Mus musculus Hematopoietic prostaglandin D synthase (Hpgds)

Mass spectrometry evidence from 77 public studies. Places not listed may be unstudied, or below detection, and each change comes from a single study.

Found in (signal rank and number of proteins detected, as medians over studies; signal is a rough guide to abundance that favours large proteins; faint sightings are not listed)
* cultured microglia | no. 840 of 7000 (1 study)
* microglia | no. 850 of 5600 (10 studies, middle half 600 to 990)
* bone marrow-derived macrophages (Mus musculus with Mycobacterium avium) | no. 550 of 2100 (1 study)
* splenic red pulp macrophages | no. 1000 of 6400 (1 study)
* IMG microglial cells | no. 1100 of 7700 (2 studies, 610 to 1700)
* gonadal white adipocytes | no. 1200 of 7600 (1 study)
* preosteoclasts | no. 1100 of 5600 (1 study)
* bone marrow-derived macrophages | no. 1100 of 5600 (10 studies, middle half 920 to 1500)
* Hoxb8-derived macrophages | no. 1500 of 5100 (2 studies, 700 to 2200)
* mast cells | no. 1700 of 6600 (1 study)
* Hepa 1-6 cells | no. 2000 of 7800 (1 study)
* bone marrow | no. 2200 of 7600 (2 studies)
* visceral adipose tissue | no. 2400 of 8700 (1 study)
* immortalized macrophages | no. 1900 of 4900 (1 study)
* cancer-associated fibroblasts | no. 2200 of 5500 (1 study)
* immortalized bone marrow-derived macrophages | no. 2200 of 4900 (3 studies, 1300 to 2500)
* pancreatic ductal adenocarcinoma xenograft (Homo sapiens with Mus musculus) | no. 1800 of 2800 (1 study)
* BV-2 cells | no. 2600 of 6200 (3 studies, 1800 to 3000)
* peritoneal mast cells | no. 2300 of 4700 (1 study)
* spleen | no. 3100 of 8100 (7 studies, 1900 to 5600)
* cortical GFP-negative cells | no. 2000 of 3200 (1 study)
* RAW264.7 cells (Mus musculus with Streptococcus suis) | no. 1800 of 2800 (1 study)
* N9 microglia | no. 3100 of 6300 (1 study)
* RAW264.7 cells | no. 3100 of 5700 (2 studies, 2500 to 3700)
* subcutaneous adipose tissue | no. 3900 of 8700 (1 study)
* gonadal adipose tissue | no. 3600 of 6400 (1 study)
* spinal cord macrophages | no. 4300 of 8400 (1 study)
* forebrain | no. 4200 of 7600 (1 study)
* subcutaneous white adipose tissue | no. 3900 of 6100 (1 study)
* hippocampus | no. 4200 of 6800 (1 study)
* embryonic fibroblasts | no. 4800 of 8800 (1 study)
* colon | no. 5000 of 8800 (1 study)
* hematopoietic progenitor cells | no. 4300 of 6600 (1 study)
* cortex | no. 4300 of 6700 (1 study)
* brain endothelial cells | no. 4800 of 7200 (1 study)
* neuroblastoma tumor | no. 5200 of 8200 (2 studies, 4000 to 6400)
* thymus | no. 5100 of 7900 (2 studies)

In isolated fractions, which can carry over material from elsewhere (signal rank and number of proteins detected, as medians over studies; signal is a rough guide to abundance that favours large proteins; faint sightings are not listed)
* brain microvessels, microvascular fragments | no. 2100 of 9100 (1 study)

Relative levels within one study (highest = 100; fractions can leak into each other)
* microglia 100, cultured microglia 86, BV-2 cells 11
* gonadal adipose tissue 100, spleen 96, bone marrow 82, subcutaneous white adipose tissue 59, down to large intestine 26

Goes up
* MYCi361 vs untreated, both activated [primary B cells from mouse lymph nodes]: 1.6x (n=3)
* activated vs naive [primary B cells from mouse lymph nodes]: quantified only in Activated control (n=3)
* anti-CD40 + IL-4 (40 h) vs naive [B cells purified from lymph nodes of adult C57BL/6 mice]: quantified only in CD40 + IL-4 (n=3)
* anti-IgM + IL-4 (40 h) vs naive [B cells purified from lymph nodes of adult C57BL/6 mice]: quantified only in IgM + IL-4 (n=3)
* Compound 27 Elovl1 inhibitor (5 days) vs vehicle [cytoplasmic fraction of bone marrow cells from INR leukemic mice co-cultured with bone marrow endothelial cells]: 11x (n=3)
* Compound 27 Elovl1 inhibitor (7 days) vs vehicle [membrane fraction of bone marrow cells from INR leukemic mice co-cultured with bone marrow endothelial cells]: 3.3x (n=3)
* treated vs untreated [distal colon of mice]: 2.7x (n=8)
* spared nerve injury vs sham, 10 days after surgery [L3-5 dorsal root ganglia of 12-week-old female mice]: 1.7x (n=6)
* medium from Atg7 knockout adipocytes vs medium from wild type adipocytes, both on high-fat diet [medium conditioned for 24 h by gonadal white adipose tissue adipocytes from high-fat-diet-fed mice]: 1.8x (n=4)
* 6-AN/Cys@ZIF-8 (24 h) vs untreated [mouse Hepa1-6 hepatoma cells]: 2.7x (n=4)
* liver-specific Uox knockout vs control [kidney of mice with hepatocyte-specific Uox deletion and control mice]: quantified only in Uox cko (n=6)
* CCl4 vs olive oil control [liver of male C57BL/6 mice]: 2.9x (n=3)
* high-fat diet vs normal chow diet [liver of mice]: 2.1x (n=8)
* Ndufs4 knockout vs non-targeting control [allograft tumors of mouse melanoma cells grown in C57BL/6 mice]: 2.7x (n=4)
* CpG vs mock [MutuDC dendritic cell line from mouse]: 1.8x (n=3)
* beta-cell Vps41 knockout vs floxed control [pancreatic islets of female mice]: quantified only in Knockout (n=3)
* spared nerve injury vs sham surgery, 14 days after [sciatic nerve of 4-week-old female mice]: quantified only in female 4w SNI d14 (n=5)
* imiquimod with vehicle gel vs vehicle gel only [back skin of adult mice]: 2x (n=6)
* human aromatase overexpression (AROM+) vs wild type [testis of 11-month-old male mice]: quantified only in AROM+ (n=3)

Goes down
* rapamycin vs no rapamycin, both with anti-IgM + anti-CD40 + IL-4 [primary B cells from mouse lymph nodes, activated in culture]: 3.9x (n=3)
* DSS colitis day 80 vs healthy [decellularized extracellular matrix of colon from mice]: 1.8x (n=5)
* wild-type C. rodentium-attached cells (6 dpi) vs uninfected [EpCAM+ colonic epithelial cells sorted from distal colon of C57BL/6 mice]: 6x (n=3)
* CRM12 C. rodentium-attached cells (6 dpi) vs uninfected [EpCAM+ colonic epithelial cells sorted from distal colon of C57BL/6 mice]: 4.8x (n=3)
* CCDC134 knockout vs control sgRen [Hoxb8-immortalized myeloid progenitors from C57BL/6 mice differentiated into macrophages in culture]: 1.7x (n=4)
* LPS (24 h) vs untreated, in wild type cells [immortalized adult-derived mouse microglial (IMG) cells]: 1.6x (n=3)
* LPS (6 h) vs untreated [immortalised bone marrow-derived macrophages (iBMDM) from mice, control sgRNA]: 1.8x (n=4)
* LPS (12 h) vs untreated [immortalised bone marrow-derived macrophages (iBMDM) from mice, control sgRNA]: 1.9x (n=4)
* Pam3CSK4 priming then transfected Kdo2-lipid A vs untreated [immortalized bone-marrow-derived macrophages from mice]: 2x (n=3)
* NPLC0393 vs no NPLC0393, both with CCl4 [liver of male C57BL/6 mice]: 2x (n=3)
* APP NL-G-F knock-in vs wild type, 12 months old [CD11b-positive microglia isolated from cerebrum of mice]: 1.9x (n=3)
* LPS vs untreated, in ROSA control knockout cells [RAW264.7-Dox-Cas9 mouse macrophage cells with Cas9 induced by doxycycline]: 1.8x (n=3)

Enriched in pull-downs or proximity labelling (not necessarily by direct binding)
* 10 µM sterculic acid vs vehicle, both after 100 ng/mL LPS for 24 h [streptavidin pull-downs of biotin-tetrazine clicked proteins from mouse DC2.4 dendritic cells]: 2.1x (n=3)